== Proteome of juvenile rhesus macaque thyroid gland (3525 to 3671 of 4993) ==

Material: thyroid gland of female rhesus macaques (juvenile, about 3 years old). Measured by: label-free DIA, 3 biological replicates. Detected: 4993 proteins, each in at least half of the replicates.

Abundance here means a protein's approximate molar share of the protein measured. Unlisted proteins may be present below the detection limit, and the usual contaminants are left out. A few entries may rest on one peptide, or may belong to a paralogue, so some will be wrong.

{"rank": 3525, "id": "ECSCR", "name": "Endothelial cell-specific chemotaxis regulator", "abundance (ppm)": 4.6, "detected_in": "3/3"}
{"rank": 3526, "id": "EGK_21105", "name": "V-type proton ATPase subunit S1", "abundance (ppm)": 4.6, "detected_in": "3/3"}
{"rank": 3527, "id": "RBPMS2", "name": "RNA binding protein, mRNA processing factor 2", "abundance (ppm)": 4.6, "detected_in": "3/3"}
{"rank": 3528, "id": "A0A1D5QTL0", "name": "", "abundance (ppm)": 4.5, "detected_in": "2/3"}
{"rank": 3529, "id": "EGK_04169", "name": "Glycolipid transfer protein", "abundance (ppm)": 4.5, "detected_in": "3/3"}
{"rank": 3530, "id": "F6WI08", "name": "", "abundance (ppm)": 4.5, "detected_in": "3/3"}
{"rank": 3531, "id": "F7CDQ0", "name": "", "abundance (ppm)": 4.5, "detected_in": "3/3"}
{"rank": 3532, "id": "WDR37", "name": "WD repeat-containing protein 37", "abundance (ppm)": 4.5, "detected_in": "3/3"}
{"rank": 3533, "id": "A0A1D5QRP7", "name": "", "abundance (ppm)": 4.5, "detected_in": "2/3"}
{"rank": 3534, "id": "CC2D1A", "name": "Coiled-coil and C2 domain-containing protein 1A", "abundance (ppm)": 4.5, "detected_in": "3/3"}
{"rank": 3535, "id": "TXNDC9", "name": "Thioredoxin domain-containing protein 9", "abundance (ppm)": 4.5, "detected_in": "3/3"}
{"rank": 3536, "id": "ELP3", "name": "Elongator complex protein 3", "abundance (ppm)": 4.5, "detected_in": "3/3"}
{"rank": 3537, "id": "ARFGAP3", "name": "ADP-ribosylation factor GTPase-activating protein 3", "abundance (ppm)": 4.5, "detected_in": "3/3"}
{"rank": 3538, "id": "RWDD4", "name": "RWD domain containing 4", "abundance (ppm)": 4.5, "detected_in": "3/3"}
{"rank": 3539, "id": "EGK_03515", "name": "Tyrosine--tRNA ligase", "abundance (ppm)": 4.5, "detected_in": "3/3"}
{"rank": 3540, "id": "UBE2Q2", "name": "F-box only protein 22 isoform a", "abundance (ppm)": 4.5, "detected_in": "2/3"}
{"rank": 3541, "id": "PTPRS", "name": "Receptor-type tyrosine-protein phosphatase S", "abundance (ppm)": 4.5, "detected_in": "3/3"}
{"rank": 3542, "id": "A0A1D5QUU4", "name": "", "abundance (ppm)": 4.5, "detected_in": "3/3"}
{"rank": 3543, "id": "POLR1D", "name": "DNA-directed RNA polymerases I and III subunit RPAC2", "abundance (ppm)": 4.5, "detected_in": "3/3"}
{"rank": 3544, "id": "EXOC4", "name": "Exocyst complex component Sec8", "abundance (ppm)": 4.5, "detected_in": "3/3"}
{"rank": 3545, "id": "EGK_16567", "name": "Microtubule-associated protein 1B", "abundance (ppm)": 4.5, "detected_in": "3/3"}
{"rank": 3546, "id": "RAB34", "name": "Ras-related protein Rab-34", "abundance (ppm)": 4.5, "detected_in": "3/3"}
{"rank": 3547, "id": "RALGAPA2", "name": "Ral GTPase activating protein catalytic subunit alpha 2", "abundance (ppm)": 4.5, "detected_in": "3/3"}
{"rank": 3548, "id": "EGK_02151", "name": "ATP-binding cassette sub-family B member 10, mitochondrial", "abundance (ppm)": 4.5, "detected_in": "3/3"}
{"rank": 3549, "id": "IRF3", "name": "Interferon regulatory factor 3", "abundance (ppm)": 4.5, "detected_in": "3/3"}
{"rank": 3550, "id": "CPSF7", "name": "Cleavage and polyadenylation specificity factor subunit 7", "abundance (ppm)": 4.5, "detected_in": "3/3"}
{"rank": 3551, "id": "EGK_02846", "name": "Ig-like domain-containing protein", "abundance (ppm)": 4.5, "detected_in": "2/3"}
{"rank": 3552, "id": "FRZB", "name": "Secreted frizzled-related protein 3", "abundance (ppm)": 4.5, "detected_in": "3/3"}
{"rank": 3553, "id": "A0A1D5Q845", "name": "", "abundance (ppm)": 4.5, "detected_in": "3/3"}
{"rank": 3554, "id": "F6UFR3", "name": "", "abundance (ppm)": 4.5, "detected_in": "2/3"}
{"rank": 3555, "id": "PTDSS1", "name": "Phosphatidylserine synthase", "abundance (ppm)": 4.5, "detected_in": "3/3"}
{"rank": 3556, "id": "UBXN7", "name": "UBX domain-containing protein 7", "abundance (ppm)": 4.5, "detected_in": "3/3"}
{"rank": 3557, "id": "SEH1L", "name": "Nucleoporin SEH1", "abundance (ppm)": 4.5, "detected_in": "3/3"}
{"rank": 3558, "id": "A0A1D5Q3Y4", "name": "", "abundance (ppm)": 4.5, "detected_in": "3/3"}
{"rank": 3559, "id": "MRPS34", "name": "28S ribosomal protein S34, mitochondrial", "abundance (ppm)": 4.5, "detected_in": "3/3"}
{"rank": 3560, "id": "F7CVK1", "name": "", "abundance (ppm)": 4.5, "detected_in": "3/3"}
{"rank": 3561, "id": "A0A1D5QHU1", "name": "", "abundance (ppm)": 4.5, "detected_in": "2/3"}
{"rank": 3562, "id": "EGK_03126", "name": "Tubulin--tyrosine ligase-like protein 12 SET-like domain-containing protein", "abundance (ppm)": 4.5, "detected_in": "3/3"}
{"rank": 3563, "id": "F7HGF6", "name": "", "abundance (ppm)": 4.5, "detected_in": "3/3"}
{"rank": 3564, "id": "RMND1", "name": "Required for meiotic nuclear division 1 homolog", "abundance (ppm)": 4.5, "detected_in": "3/3"}
{"rank": 3565, "id": "NEO1", "name": "Neogenin", "abundance (ppm)": 4.5, "detected_in": "3/3"}
{"rank": 3566, "id": "CSK", "name": "Tyrosine-protein kinase", "abundance (ppm)": 4.4, "detected_in": "3/3"}
{"rank": 3567, "id": "DIO1", "name": "Iodothyronine deiodinase", "abundance (ppm)": 4.4, "detected_in": "3/3"}
{"rank": 3568, "id": "BCAS2", "name": "Pre-mRNA-splicing factor SPF27", "abundance (ppm)": 4.4, "detected_in": "3/3"}
{"rank": 3569, "id": "A0A1D5QAW8", "name": "", "abundance (ppm)": 4.4, "detected_in": "3/3"}
{"rank": 3570, "id": "MRPS22", "name": "Mitochondrial ribosomal protein S22", "abundance (ppm)": 4.4, "detected_in": "3/3"}
{"rank": 3571, "id": "EGK_05767", "name": "Neurexin/syndecan/glycophorin C domain-containing protein", "abundance (ppm)": 4.4, "detected_in": "2/3"}
{"rank": 3572, "id": "PTPN6", "name": "Tyrosine-protein phosphatase non-receptor type", "abundance (ppm)": 4.4, "detected_in": "3/3"}
{"rank": 3573, "id": "EGK_05436", "name": "Exocyst complex component", "abundance (ppm)": 4.4, "detected_in": "3/3"}
{"rank": 3574, "id": "LMAN2L", "name": "Lectin, mannose binding 2 like", "abundance (ppm)": 4.4, "detected_in": "2/3"}
{"rank": 3575, "id": "A0A1D5RL09", "name": "", "abundance (ppm)": 4.4, "detected_in": "3/3"}
{"rank": 3576, "id": "CYP7B1", "name": "25/26-hydroxycholesterol 7alpha-hydroxylase", "abundance (ppm)": 4.4, "detected_in": "3/3"}
{"rank": 3577, "id": "SEC14L2", "name": "SEC14 like lipid binding 2", "abundance (ppm)": 4.4, "detected_in": "2/3"}
{"rank": 3578, "id": "INPPL1", "name": "Phosphatidylinositol 3,4,5-trisphosphate 5-phosphatase 2", "abundance (ppm)": 4.4, "detected_in": "3/3"}
{"rank": 3579, "id": "A0A1D5RGM3", "name": "", "abundance (ppm)": 4.4, "detected_in": "3/3"}
{"rank": 3580, "id": "ARFGEF3", "name": "ARFGEF family member 3", "abundance (ppm)": 4.4, "detected_in": "3/3"}
{"rank": 3581, "id": "RECK", "name": "Reversion-inducing cysteine-rich protein with Kazal motifs", "abundance (ppm)": 4.4, "detected_in": "3/3"}
{"rank": 3582, "id": "EGK_14763", "name": "Antigen peptide transporter 2", "abundance (ppm)": 4.4, "detected_in": "2/3"}
{"rank": 3583, "id": "F7CNH3", "name": "", "abundance (ppm)": 4.4, "detected_in": "3/3"}
{"rank": 3584, "id": "ATG5", "name": "Autophagy protein 5", "abundance (ppm)": 4.4, "detected_in": "3/3"}
{"rank": 3585, "id": "SIRT5", "name": "NAD-dependent protein deacylase sirtuin-5, mitochondrial", "abundance (ppm)": 4.4, "detected_in": "3/3"}
{"rank": 3586, "id": "F6XLX1", "name": "", "abundance (ppm)": 4.4, "detected_in": "3/3"}
{"rank": 3587, "id": "SEC24B", "name": "SEC24 homolog B, COPII coat complex component", "abundance (ppm)": 4.4, "detected_in": "3/3"}
{"rank": 3588, "id": "LUC7L3", "name": "Luc7-like protein", "abundance (ppm)": 4.4, "detected_in": "3/3"}
{"rank": 3589, "id": "FKBP15", "name": "peptidylprolyl isomerase", "abundance (ppm)": 4.4, "detected_in": "3/3"}
{"rank": 3590, "id": "A0A1D5RDG2", "name": "", "abundance (ppm)": 4.4, "detected_in": "3/3"}
{"rank": 3591, "id": "DENND10", "name": "DENN domain containing 10", "abundance (ppm)": 4.4, "detected_in": "3/3"}
{"rank": 3592, "id": "GOLGA4", "name": "Golgin subfamily A member 4 isoform 1", "abundance (ppm)": 4.4, "detected_in": "3/3"}
{"rank": 3593, "id": "F6PWV4", "name": "", "abundance (ppm)": 4.4, "detected_in": "3/3"}
{"rank": 3594, "id": "RAC2", "name": "small monomeric GTPase", "abundance (ppm)": 4.4, "detected_in": "3/3"}
{"rank": 3595, "id": "TPBG", "name": "Trophoblast glycoprotein", "abundance (ppm)": 4.4, "detected_in": "3/3"}
{"rank": 3596, "id": "CCDC134", "name": "Coiled-coil domain containing 134", "abundance (ppm)": 4.4, "detected_in": "3/3"}
{"rank": 3597, "id": "GALNT7", "name": "Polypeptide N-acetylgalactosaminyltransferase", "abundance (ppm)": 4.4, "detected_in": "3/3"}
{"rank": 3598, "id": "YTHDF3", "name": "YTH domain-containing family protein", "abundance (ppm)": 4.4, "detected_in": "3/3"}
{"rank": 3599, "id": "A0A1D5R3C6", "name": "", "abundance (ppm)": 4.4, "detected_in": "3/3"}
{"rank": 3600, "id": "PRKAG1", "name": "5'-AMP-activated protein kinase subunit gamma-1", "abundance (ppm)": 4.4, "detected_in": "3/3"}
{"rank": 3601, "id": "A0A0H4LVG0", "name": "Immunglobulin light chain variable region", "abundance (ppm)": 4.4, "detected_in": "2/3"}
{"rank": 3602, "id": "COMMD10", "name": "COMM domain containing 10", "abundance (ppm)": 4.4, "detected_in": "3/3"}
{"rank": 3603, "id": "GOLGA5", "name": "Golgin subfamily A member 5", "abundance (ppm)": 4.4, "detected_in": "3/3"}
{"rank": 3604, "id": "CTNNBL1", "name": "Beta-catenin-like protein 1", "abundance (ppm)": 4.4, "detected_in": "3/3"}
{"rank": 3605, "id": "GAK", "name": "Cyclin-G-associated kinase", "abundance (ppm)": 4.4, "detected_in": "3/3"}
{"rank": 3606, "id": "ITGA9", "name": "Integrin alpha-9", "abundance (ppm)": 4.3, "detected_in": "2/3"}
{"rank": 3607, "id": "NUP98", "name": "Nuclear pore complex protein Nup98-Nup96", "abundance (ppm)": 4.3, "detected_in": "3/3"}
{"rank": 3608, "id": "PRUNE1", "name": "Exopolyphosphatase PRUNE1", "abundance (ppm)": 4.3, "detected_in": "3/3"}
{"rank": 3609, "id": "DCAF8", "name": "Peroxisomal biogenesis factor 19", "abundance (ppm)": 4.3, "detected_in": "3/3"}
{"rank": 3610, "id": "EML3", "name": "Echinoderm microtubule-associated protein-like 3", "abundance (ppm)": 4.3, "detected_in": "3/3"}
{"rank": 3611, "id": "NUP62", "name": "Nuclear pore glycoprotein p62", "abundance (ppm)": 4.3, "detected_in": "3/3"}
{"rank": 3612, "id": "HDHD5", "name": "Haloacid dehalogenase-like hydrolase domain-containing 5", "abundance (ppm)": 4.3, "detected_in": "2/3"}
{"rank": 3613, "id": "ENAH", "name": "Protein enabled homolog", "abundance (ppm)": 4.3, "detected_in": "3/3"}
{"rank": 3614, "id": "PTGDS", "name": "Prostaglandin-H2 D-isomerase", "abundance (ppm)": 4.3, "detected_in": "3/3"}
{"rank": 3615, "id": "EGK_20888", "name": "Cullin-4B", "abundance (ppm)": 4.3, "detected_in": "3/3"}
{"rank": 3616, "id": "EOGT", "name": "EGF domain-specific O-linked N-acetylglucosamine transferase", "abundance (ppm)": 4.3, "detected_in": "3/3"}
{"rank": 3617, "id": "F6WGK3", "name": "", "abundance (ppm)": 4.3, "detected_in": "2/3"}
{"rank": 3618, "id": "ERC1", "name": "ELKS/RAB6-interacting/CAST family member 1", "abundance (ppm)": 4.3, "detected_in": "3/3"}
{"rank": 3619, "id": "SUGP1", "name": "SURP and G-patch domain-containing protein 1", "abundance (ppm)": 4.3, "detected_in": "3/3"}
{"rank": 3620, "id": "RAB31", "name": "RAB31, member RAS onco family", "abundance (ppm)": 4.3, "detected_in": "3/3"}
{"rank": 3621, "id": "PPP2R5E", "name": "Serine/threonine-protein phosphatase 2A 56 kDa regulatory subunit", "abundance (ppm)": 4.3, "detected_in": "3/3"}
{"rank": 3622, "id": "F7BTC4", "name": "", "abundance (ppm)": 4.3, "detected_in": "3/3"}
{"rank": 3623, "id": "A0A1D5R4U3", "name": "", "abundance (ppm)": 4.3, "detected_in": "3/3"}
{"rank": 3624, "id": "A0A1D5Q3I6", "name": "", "abundance (ppm)": 4.3, "detected_in": "3/3"}
{"rank": 3625, "id": "NUDT12", "name": "NAD-capped RNA hydrolase NUDT12", "abundance (ppm)": 4.3, "detected_in": "3/3"}
{"rank": 3626, "id": "C6", "name": "Complement component C6", "abundance (ppm)": 4.3, "detected_in": "3/3"}
{"rank": 3627, "id": "A0A1D5Q693", "name": "", "abundance (ppm)": 4.3, "detected_in": "3/3"}
{"rank": 3628, "id": "F7DTM2", "name": "", "abundance (ppm)": 4.3, "detected_in": "3/3"}
{"rank": 3629, "id": "ZMPSTE24", "name": "CAAX prenyl protease", "abundance (ppm)": 4.3, "detected_in": "3/3"}
{"rank": 3630, "id": "A0A1D5QCN4", "name": "", "abundance (ppm)": 4.2, "detected_in": "3/3"}
{"rank": 3631, "id": "PARP4", "name": "Poly [ADP-ribose] polymerase", "abundance (ppm)": 4.2, "detected_in": "3/3"}
{"rank": 3632, "id": "DRG2", "name": "Developmentally-regulated GTP-binding protein 2", "abundance (ppm)": 4.2, "detected_in": "3/3"}
{"rank": 3633, "id": "LIPE", "name": "Hormone-sensitive lipase", "abundance (ppm)": 4.2, "detected_in": "3/3"}
{"rank": 3634, "id": "A0A1D5QQ67", "name": "", "abundance (ppm)": 4.2, "detected_in": "3/3"}
{"rank": 3635, "id": "A0A1D5R7H0", "name": "", "abundance (ppm)": 4.2, "detected_in": "3/3"}
{"rank": 3636, "id": "FAM114A1", "name": "Family with sequence similarity 114 member A1", "abundance (ppm)": 4.2, "detected_in": "3/3"}
{"rank": 3637, "id": "EGK_14184", "name": "Zinc finger CCCH-type antiviral protein 1", "abundance (ppm)": 4.2, "detected_in": "3/3"}
{"rank": 3638, "id": "CLCN7", "name": "Chloride channel protein", "abundance (ppm)": 4.2, "detected_in": "3/3"}
{"rank": 3639, "id": "EGK_15403", "name": "Golgi-associated PDZ and coiled-coil motif-containing protein", "abundance (ppm)": 4.2, "detected_in": "3/3"}
{"rank": 3640, "id": "NOP2", "name": "Nucleolar protein 1", "abundance (ppm)": 4.2, "detected_in": "3/3"}
{"rank": 3641, "id": "CCDC126", "name": "Coiled-coil domain containing 126", "abundance (ppm)": 4.2, "detected_in": "3/3"}
{"rank": 3642, "id": "ELP1", "name": "Elongator complex protein 1", "abundance (ppm)": 4.2, "detected_in": "3/3"}
{"rank": 3643, "id": "F6U8Z4", "name": "", "abundance (ppm)": 4.2, "detected_in": "3/3"}
{"rank": 3644, "id": "ENPP1", "name": "Ectonucleotide pyrophosphatase/phosphodiesterase family member 1", "abundance (ppm)": 4.2, "detected_in": "3/3"}
{"rank": 3645, "id": "NKX2-4", "name": "NK2 homeobox 4", "abundance (ppm)": 4.2, "detected_in": "3/3"}
{"rank": 3646, "id": "TMEM192", "name": "Transmembrane protein 192", "abundance (ppm)": 4.2, "detected_in": "3/3"}
{"rank": 3647, "id": "A0A1D5QMD8", "name": "", "abundance (ppm)": 4.2, "detected_in": "3/3"}
{"rank": 3648, "id": "MRPL38", "name": "Large ribosomal subunit protein mL38", "abundance (ppm)": 4.2, "detected_in": "3/3"}
{"rank": 3649, "id": "A0A1D5Q6A8", "name": "", "abundance (ppm)": 4.2, "detected_in": "3/3"}
{"rank": 3650, "id": "F7HSA4", "name": "", "abundance (ppm)": 4.2, "detected_in": "3/3"}
{"rank": 3651, "id": "CPD", "name": "Carboxypeptidase D", "abundance (ppm)": 4.2, "detected_in": "3/3"}
{"rank": 3652, "id": "ELMOD2", "name": "ELMO domain containing 2", "abundance (ppm)": 4.2, "detected_in": "3/3"}
{"rank": 3653, "id": "A0A1D5QHZ2", "name": "", "abundance (ppm)": 4.2, "detected_in": "3/3"}
{"rank": 3654, "id": "EGK_11058", "name": "NADP-retinol dehydrogenase", "abundance (ppm)": 4.2, "detected_in": "3/3"}
{"rank": 3655, "id": "DIAPH2", "name": "Diaphanous related formin 2", "abundance (ppm)": 4.2, "detected_in": "3/3"}
{"rank": 3656, "id": "LPP", "name": "LIM domain containing preferred translocation partner in lipoma", "abundance (ppm)": 4.2, "detected_in": "3/3"}
{"rank": 3657, "id": "APP", "name": "Amyloid-beta A4 protein", "abundance (ppm)": 4.2, "detected_in": "3/3"}
{"rank": 3658, "id": "EGK_17454", "name": "NAD(P)H oxidase (H2O2-forming)", "abundance (ppm)": 4.2, "detected_in": "3/3"}
{"rank": 3659, "id": "PRP4K", "name": "Serine/threonine-protein kinase PRP4 homolog", "abundance (ppm)": 4.2, "detected_in": "3/3"}
{"rank": 3660, "id": "PPT2", "name": "Lysosomal thioesterase PPT2", "abundance (ppm)": 4.2, "detected_in": "3/3"}
{"rank": 3661, "id": "PSMG3", "name": "Proteasome assembly chaperone 3", "abundance (ppm)": 4.2, "detected_in": "3/3"}
{"rank": 3662, "id": "A0A1D5QZV7", "name": "", "abundance (ppm)": 4.2, "detected_in": "3/3"}
{"rank": 3663, "id": "F6SI61", "name": "", "abundance (ppm)": 4.2, "detected_in": "3/3"}
{"rank": 3664, "id": "A0A1D5QWW6", "name": "", "abundance (ppm)": 4.2, "detected_in": "3/3"}
{"rank": 3665, "id": "SYNE3", "name": "Nesprin-3", "abundance (ppm)": 4.2, "detected_in": "3/3"}
{"rank": 3666, "id": "PIGY", "name": "Protein preY, mitochondrial", "abundance (ppm)": 4.2, "detected_in": "3/3"}
{"rank": 3667, "id": "MYL2", "name": "Myosin light chain 2", "abundance (ppm)": 4.1, "detected_in": "2/3"}
{"rank": 3668, "id": "SCARF2", "name": "Kelch-like protein 22", "abundance (ppm)": 4.1, "detected_in": "3/3"}
{"rank": 3669, "id": "F6YRM1", "name": "", "abundance (ppm)": 4.1, "detected_in": "3/3"}
{"rank": 3670, "id": "CAND2", "name": "Cullin associated and neddylation dissociated 2 (putative)", "abundance (ppm)": 4.1, "detected_in": "3/3"}
{"rank": 3671, "id": "GNPDA2", "name": "Glucosamine-6-phosphate isomerase", "abundance (ppm)": 4.1, "detected_in": "3/3"}